Macaca fascicularis TATA-box binding protein associated factor 15 (TAF15)

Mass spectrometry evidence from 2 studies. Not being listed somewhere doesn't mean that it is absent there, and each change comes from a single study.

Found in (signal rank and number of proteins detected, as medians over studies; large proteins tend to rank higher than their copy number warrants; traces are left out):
- liver  rank 1800 of 4300 (1 study)
- cerebral cortex  rank 2100 of 5300 (1 study)
- spinal cord  rank 3100 of 5200 (1 study)